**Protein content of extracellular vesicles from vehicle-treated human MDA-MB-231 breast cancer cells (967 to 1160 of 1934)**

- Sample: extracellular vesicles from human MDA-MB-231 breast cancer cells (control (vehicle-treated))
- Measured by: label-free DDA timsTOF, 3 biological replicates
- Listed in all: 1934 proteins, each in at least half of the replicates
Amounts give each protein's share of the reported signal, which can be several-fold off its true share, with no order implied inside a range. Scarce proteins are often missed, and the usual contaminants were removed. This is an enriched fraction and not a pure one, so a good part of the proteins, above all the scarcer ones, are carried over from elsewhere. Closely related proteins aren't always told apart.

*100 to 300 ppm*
- SPAST – Spastin [annotated in: membrane and endoplasmic reticulum]

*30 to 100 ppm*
- ACO1 – Cytoplasmic aconitate hydratase [annotated in: cytoplasm and cytosol]
- ADAMTS15 – A disintegrin and metalloproteinase with thrombospondin motifs 15 [annotated in: secreted and extracellular space]
- ADGRG6 – Adhesion G-protein coupled receptor G6 [annotated in: cell membrane]
- AFDN – Afadin [annotated in: cell junction and adherens junction]
- AIMP2 – Aminoacyl tRNA synthase complex-interacting multifunctional protein 2 [annotated in: cytoplasm and cytosol]
- ANLN – Anillin [annotated in: nucleus and cytoplasm]
- ANTXR2 – Anthrax toxin receptor 2 [annotated in: cell membrane and endoplasmic reticulum]
- AP2S1 – AP-2 complex subunit sigma [annotated in: cell membrane and membrane]
- ARHGAP1 – Rho GTPase-activating protein 1 [annotated in: cytoplasm]
- ARHGEF1 – Rho guanine nucleotide exchange factor 1 [annotated in: cytoplasm and membrane]
- ARPC3 – Actin-related protein 2/3 complex subunit 3 [annotated in: cytoplasm and cytoskeleton]
- ATP6V1B2 – V-type proton ATPase subunit B, brain isoform [annotated in: apical cell membrane and melanosome]
- AURKB – Aurora kinase B [annotated in: nucleus and chromosome]
- CAPN7 – Calpain-7 [annotated in: nucleus]
- CAPNS1 – Calpain small subunit 1 [annotated in: cytoplasm and cell membrane]
- CAST – Calpain inhibitor
- CCNY – Cyclin-Y [annotated in: cell membrane and nucleus]
- CD320 – CD320 antigen [annotated in: cell membrane]
- CHMP1A – Charged multivesicular body protein 1a [annotated in: cytoplasm and endosome membrane]
- CHST4 – Carbohydrate sulfotransferase 4 [annotated in: Golgi]
- CLUH – Clustered mitochondria protein homolog [annotated in: cytoplasm and cytoplasmic granule]
- CNBP – CCHC-type zinc finger nucleic acid binding protein [annotated in: nucleus and cytoplasm]
- CNDP2 – Cytosolic non-specific dipeptidase [annotated in: cytoplasm]
- COL6A2 – Collagen alpha-2(VI) chain [annotated in: secreted and extracellular space]
- COMT – Catechol O-methyltransferase [annotated in: cytoplasm and cell membrane]
- COPE – Coatomer subunit epsilon [annotated in: cytoplasm and Golgi]
- COPS4 – COP9 signalosome complex subunit 4 [annotated in: cytoplasm and nucleus]
- COPS6 – COP9 signalosome complex subunit 6 [annotated in: nucleus and cytoplasm]
- CREG1 – Protein CREG1 [annotated in: secreted]
- CSNK1G3 – Casein kinase I isoform gamma-3 [annotated in: cytoplasm]
- CSTB – Cystatin-B [annotated in: cytoplasm and nucleus]
- CTSF – Cathepsin F [annotated in: lysosome]
- CUL4A – Cullin-4A
- CYB5B – Cytochrome b5 type B [annotated in: mitochondrion]
- DBNL – Drebrin-like protein [annotated in: cytoplasm and cytoskeleton]
- DDAH1 – N(G),N(G)-dimethylarginine dimethylaminohydrolase 1
- DDX17 – Probable ATP-dependent RNA helicase DDX17 [annotated in: nucleus and nucleolus]
- DKC1 – H/ACA ribonucleoprotein complex subunit DKC1 [annotated in: nucleus and nucleolus]
- DNAJB11 – DnaJ homolog subfamily B member 11 [annotated in: endoplasmic reticulum]
- DNAJC7 – DnaJ homolog subfamily C member 7 [annotated in: cytoplasm and nucleus]
- DNPEP – Aspartyl aminopeptidase [annotated in: cytoplasm]
- DRG1 – Developmentally-regulated GTP-binding protein 1 [annotated in: nucleus and cytoplasm]
- DSP – Desmoplakin [annotated in: cell junction and desmosome]
- DYNLT1 – Dynein light chain Tctex-type 1 [annotated in: Golgi and cytoplasm]
- ECPAS – Proteasome adapter and scaffold protein ECM29 [annotated in: endoplasmic reticulum and endosome]
- EIF2S1 – Eukaryotic translation initiation factor 2 subunit 1 [annotated in: cytoplasm and stress granule]
- EIF3H – Eukaryotic translation initiation factor 3 subunit H [annotated in: cytoplasm]
- EIF3I – Eukaryotic translation initiation factor 3 subunit I [annotated in: cytoplasm]
- EIF4G1 – Eukaryotic translation initiation factor 4 gamma 1 [annotated in: cytoplasm and nucleus]
- ERH – Enhancer of rudimentary homolog [annotated in: nucleus]
- EVI2B – Protein EVI2B [annotated in: membrane]
- FARSA – Phenylalanine--tRNA ligase alpha subunit [annotated in: cytoplasm]
- FAU – Ubiquitin-like FUBI-ribosomal protein eS30 fusion protein [annotated in: cytoplasm and nucleus]
- FMNL2 – Formin-like protein 2 [annotated in: cytoplasm]
- FZD2 – Frizzled-2 [annotated in: membrane and cell membrane]
- GGH – Gamma-glutamyl hydrolase [annotated in: secreted and extracellular space]
- GLA – Alpha-galactosidase A [annotated in: lysosome]
- GLCE – D-glucuronyl C5-epimerase [annotated in: Golgi]
- GMPS – GMP synthase [glutamine-hydrolyzing] [annotated in: cytoplasm and cytosol]
- GNAI1 – Guanine nucleotide-binding protein G(i) subunit alpha-1 [annotated in: nucleus and cytoplasm]
- GOLIM4 – Golgi integral membrane protein 4 [annotated in: Golgi and endosome membrane]
- GORASP2 – Golgi reassembly-stacking protein 2 [annotated in: Golgi and endoplasmic reticulum]
- GUSB – Beta-glucuronidase [annotated in: lysosome]
- HAPLN1 – Hyaluronan and proteoglycan link protein 1 [annotated in: secreted and extracellular space]
- HELZ2 – 3'-5' exoribonuclease HELZ2 [annotated in: cytoplasm]
- HGS – Hepatocyte growth factor-regulated tyrosine kinase substrate [annotated in: cytoplasm and early endosome membrane]
- HMCN1 – Hemicentin-1 [annotated in: secreted and extracellular space]
- HP1BP3 – Heterochromatin protein 1-binding protein 3 [annotated in: nucleus and chromosome]
- HPRT1 – Hypoxanthine-guanine phosphoribosyltransferase [annotated in: cytoplasm]
- HUWE1 – E3 ubiquitin-protein ligase HUWE1 [annotated in: cytoplasm and nucleus]
- IFIT2 – Interferon-induced protein with tetratricopeptide repeats 2 [annotated in: cytoplasm and endoplasmic reticulum]
- IFIT3 – Interferon-induced protein with tetratricopeptide repeats 3 [annotated in: cytoplasm and mitochondrion]
- ILK – Scaffold protein ILK [annotated in: cell junction and focal adhesion]
- ITCH – E3 ubiquitin-protein ligase Itchy homolog [annotated in: cell membrane and cytoplasm]
- KEAP1 – Kelch-like ECH-associated protein 1 [annotated in: cytoplasm and nucleus]
- KIDINS220 – Kinase D-interacting substrate of 220 kDa [annotated in: membrane and late endosome]
- KLC1 – Kinesin light chain 1 [annotated in: cell projection and growth cone]
- KNTC1 – Kinetochore-associated protein 1 [annotated in: cytoplasm and nucleus]
- KPNA3 – Importin subunit alpha-4 [annotated in: cytoplasm and nucleus]
- LASP1 – LIM and SH3 domain protein 1 [annotated in: cytoplasm and cell cortex]
- LGALS8 – Galectin-8 [annotated in: cytoplasmic vesicle and cytoplasm]
- LIPA – Lysosomal acid lipase/cholesteryl ester hydrolase [annotated in: lysosome]
- LNPEP – Leucyl-cystinyl aminopeptidase [annotated in: cell membrane and secreted]
- MAP1B – Microtubule-associated protein 1B [annotated in: cytoplasm and cytoskeleton]
- MAP4K4 – Mitogen-activated protein kinase kinase kinase kinase 4 [annotated in: cytoplasm]
- MAT2A – S-adenosylmethionine synthase isoform type-2
- MCM3 – DNA replication licensing factor MCM3 [annotated in: nucleus and chromosome]
- MCM7 – DNA replication licensing factor MCM7 [annotated in: nucleus and chromosome]
- MDH2 – Malate dehydrogenase, mitochondrial [annotated in: mitochondrion]
- METAP2 – Methionine aminopeptidase 2 [annotated in: cytoplasm]
- MFSD8 – Major facilitator superfamily domain-containing protein 8
- MYO6 – Unconventional myosin-VI [annotated in: Golgi and nucleus]
- NAGLU – Alpha-N-acetylglucosaminidase [annotated in: lysosome]
- NANS – N-acetylneuraminate-9-phosphate synthase
- NARS1 – Asparagine--tRNA ligase, cytoplasmic [annotated in: cytoplasm]
- NCAPD2 – Condensin complex subunit 1 [annotated in: nucleus and cytoplasm]
- NCBP1 – Nuclear cap-binding protein subunit 1 [annotated in: nucleus and cytoplasm]
- NDST1 – Bifunctional heparan sulfate N-deacetylase/N-sulfotransferase 1 [annotated in: Golgi]
- NID1 – Nidogen-1 [annotated in: secreted and extracellular space]
- NOP2 – 28S rRNA (cytosine(4447)-C(5))-methyltransferase [annotated in: nucleus and nucleolus]
- NOP58 – Nucleolar protein 58 [annotated in: nucleus and nucleolus]
- NUDCD1 – NudC domain-containing protein 1 [annotated in: cytoplasm and nucleus]
- OAF – Out at first protein homolog
- OCLN – Occludin [annotated in: cell membrane and cell junction]
- OGA – Protein O-GlcNAcase [annotated in: nucleus and cytoplasm]
- P4HA2 – Prolyl 4-hydroxylase subunit alpha-2 [annotated in: endoplasmic reticulum]
- PAFAH1B3 – Platelet-activating factor acetylhydrolase IB subunit alpha1 [annotated in: cytoplasm]
- PAK2/PAK1 – Serine/threonine-protein kinase PAK 2 [annotated in: cytoplasm and nucleus]
- PAPPA – Pappalysin-1 [annotated in: secreted]
- PCDHGB1 – Protocadherin gamma-B1 [annotated in: cell membrane]
- PCMT1 – Protein-L-isoaspartate(D-aspartate) O-methyltransferase [annotated in: cytoplasm and cytosol]
- PDIA6 – Protein disulfide-isomerase A6 [annotated in: endoplasmic reticulum and cell membrane]
- PEPD – Xaa-Pro dipeptidase
- PHGDH – D-3-phosphoglycerate dehydrogenase
- PI4K2A – Phosphatidylinositol 4-kinase type 2-alpha [annotated in: Golgi and membrane raft]
- PIP4K2A – Phosphatidylinositol 5-phosphate 4-kinase type-2 alpha [annotated in: cell membrane and nucleus]
- PITPNB – Phosphatidylinositol transfer protein beta isoform [annotated in: Golgi and endoplasmic reticulum]
- PNP – Purine nucleoside phosphorylase [annotated in: cytoplasm]
- PPP1CB – Serine/threonine-protein phosphatase PP1-beta catalytic subunit [annotated in: cytoplasm and nucleus]
- PPP1R12A – Protein phosphatase 1 regulatory subunit 12A [annotated in: cytoplasm and cytoskeleton]
- PPP5C – Serine/threonine-protein phosphatase 5 [annotated in: nucleus and cytoplasm]
- PRDX5 – Peroxiredoxin-5, mitochondrial [annotated in: mitochondrion and cytoplasm]
- PRKCA/PRKCB – Protein kinase C alpha type [annotated in: cytoplasm and cell membrane]
- PSEN1 – Presenilin-1
- PSMB8 – Proteasome subunit beta type-8 [annotated in: cytoplasm and nucleus]
- PSMD8 – 26S proteasome non-ATPase regulatory subunit 8
- PTPRJ – Receptor-type tyrosine-protein phosphatase eta [annotated in: cell membrane and cell projection]
- PUF60 – Poly(U)-binding-splicing factor PUF60 [annotated in: nucleus]
- RAB32 – Ras-related protein Rab-32 [annotated in: mitochondrion and cytoplasmic vesicle]
- RAB5B – Ras-related protein Rab-5B [annotated in: cell membrane and early endosome membrane]
- RAB8B – Ras-related protein Rab-8B [annotated in: cell membrane and cytoplasmic vesicle]
- RAD50 – DNA repair protein RAD50 [annotated in: nucleus and chromosome]
- RANGAP1 – Ran GTPase-activating protein 1 [annotated in: cytoplasm and nucleus]
- RASA3 – Ras GTPase-activating protein 3 [annotated in: cell membrane]
- RBBP7 – Histone-binding protein RBBP7 [annotated in: nucleus]
- RCN2 – Reticulocalbin-2 [annotated in: endoplasmic reticulum]
- RNPEP – Aminopeptidase B [annotated in: secreted]
- RTN3 – Reticulon-3 [annotated in: endoplasmic reticulum and Golgi]
- S100A13 – Protein S100-A13 [annotated in: cytoplasm and secreted]
- S100A9 – Protein S100-A9 [annotated in: secreted and cytoplasm]
- SCARB2 – Lysosome membrane protein 2 [annotated in: lysosome]
- SCRIB – Protein scribble homolog [annotated in: cell membrane and cell junction]
- SEC22B – Vesicle-trafficking protein SEC22b [annotated in: endoplasmic reticulum and Golgi]
- SEC23A – Protein transport protein Sec23A [annotated in: cytoplasmic vesicle and copii-coated vesicle membrane]
- SEPTIN10 – Septin-10 [annotated in: cytoplasm and cytoskeleton]
- SF3B1 – Splicing factor 3B subunit 1 [annotated in: nucleus]
- SFPQ – Splicing factor, proline- and glutamine-rich [annotated in: nucleus and cytoplasm]
- SH3BGRL3 – SH3 domain-binding glutamic acid-rich-like protein 3 [annotated in: cytoplasm and cytosol]
- SH3BP4 – SH3 domain-binding protein 4 [annotated in: membrane and clathrin-coated pit]
- SHMT2 – Serine hydroxymethyltransferase, mitochondrial [annotated in: mitochondrion and cytoplasm]
- SLC30A1 – Proton-coupled zinc antiporter SLC30A1 [annotated in: cell membrane and basolateral cell membrane]
- SLC7A11 – Cystine/glutamate transporter [annotated in: cell membrane and cell projection]
- SLIT2 – Slit homolog 2 protein [annotated in: secreted]
- SMAD3 – Mothers against decapentaplegic homolog 3 [annotated in: cytoplasm and nucleus]
- SMC2 – Structural maintenance of chromosomes protein 2 [annotated in: nucleus and cytoplasm]
- SNRNP70 – U1 small nuclear ribonucleoprotein 70 kDa [annotated in: nucleus and nucleoplasm]
- SNRPD2 – Small nuclear ribonucleoprotein Sm D2 [annotated in: cytoplasm and cytosol]
- SNRPE – Small nuclear ribonucleoprotein E [annotated in: cytoplasm and cytosol]
- SNX17 – Sorting nexin-17 [annotated in: cytoplasm and early endosome]
- SNX2 – Sorting nexin-2 [annotated in: early endosome membrane and cell projection]
- SNX3 – Sorting nexin-3 [annotated in: early endosome and cytoplasmic vesicle]
- SRP68 – Signal recognition particle subunit SRP68 [annotated in: cytoplasm and nucleus]
- SRPX2 – Sushi repeat-containing protein SRPX2 [annotated in: secreted and cytoplasm]
- SSRP1 – FACT complex subunit SSRP1 [annotated in: nucleus and nucleolus]
- STAM – Signal transducing adapter molecule 1 [annotated in: cytoplasm and early endosome membrane]
- STK24 – Serine/threonine-protein kinase 24 [annotated in: cytoplasm and nucleus]
- STX4 – Syntaxin-4 [annotated in: cell membrane and cell projection]
- SUPT16H – FACT complex subunit SPT16 [annotated in: nucleus and chromosome]
- TGFB1 – Transforming growth factor beta-1 proprotein [annotated in: secreted and extracellular space]
- TGFB2 – Transforming growth factor beta-2 proprotein [annotated in: secreted and extracellular space]
- TGFBR2 – TGF-beta receptor type-2 [annotated in: cell membrane and membrane raft]
- TM9SF4 – Transmembrane 9 superfamily member 4 [annotated in: membrane and Golgi]
- TMED9 – Transmembrane emp24 domain-containing protein 9 [annotated in: endoplasmic reticulum and Golgi]
- TNFRSF10D – Tumor necrosis factor receptor superfamily member 10D [annotated in: membrane]
- TOMM34 – Mitochondrial import receptor subunit TOM34 [annotated in: cytoplasm and mitochondrion]
- TOP2A – DNA topoisomerase 2-alpha [annotated in: cytoplasm and nucleus]
- TOR1B – Torsin-1B [annotated in: endoplasmic reticulum and nucleus]
- TPD52L2 – Tumor protein D54
- TPT1 – Translationally-controlled tumor protein [annotated in: cytoplasm]
- TSN – Translin [annotated in: cytoplasm and nucleus]
- TUBB3 – Tubulin beta-3 chain [annotated in: cytoplasm and cytoskeleton]
- U2AF2 – Splicing factor U2AF 65 kDa subunit [annotated in: nucleus]
- UCHL3 – Ubiquitin carboxyl-terminal hydrolase isozyme L3 [annotated in: cytoplasm]
- UNC45A – Protein unc-45 homolog A [annotated in: cytoplasm and perinuclear region]
- USO1 – General vesicular transport factor p115 [annotated in: cytoplasm and cytosol]
- WARS1 – Tryptophan--tRNA ligase, cytoplasmic [annotated in: cytoplasm]
- WASF2 – Actin-binding protein WASF2 [annotated in: cytoplasm and cytoskeleton]
- WDR77 – Methylosome protein WDR77 [annotated in: nucleus and cytoplasm]
- XPO7 – Exportin-7 [annotated in: cytoplasm and nucleus]
- XYLT2 – Xylosyltransferase 2 [annotated in: Golgi and secreted]
- YARS1 – Tyrosine--tRNA ligase, cytoplasmic [annotated in: cytoplasm and nucleus]
- ZDHHC5 – Palmitoyltransferase ZDHHC5 [annotated in: cell membrane and synapse]
- ZW10 – Centromere/kinetochore protein zw10 homolog [annotated in: cytoplasm and endoplasmic reticulum]